# Uncharacterized protein At1g15410 (At1g15410), Arabidopsis thaliana [AT1G15410]

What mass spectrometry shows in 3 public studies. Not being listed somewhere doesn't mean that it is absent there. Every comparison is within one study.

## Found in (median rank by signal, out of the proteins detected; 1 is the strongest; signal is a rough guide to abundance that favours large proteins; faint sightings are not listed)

- seedling [#4300 of 6800 (1 study)]
- whole plant [#5600 of 10000 (1 study)]

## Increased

- nitrogen starvation vs control with nitrogen — Arabidopsis thaliana Col-0 plants — 3.2-fold (n=4)
- nitrogen starvation vs control with nitrogen, in atg5 knockout — Arabidopsis thaliana plants — 4.1-fold (n=4)
- nitrogen starvation vs control with nitrogen, in atg7 knockout — Arabidopsis thaliana plants — 7.6-fold (n=4)
- nitrogen starvation vs control with nitrogen, in atg8 nine-gene mutant — Arabidopsis thaliana plants — 3.2-fold (n=4)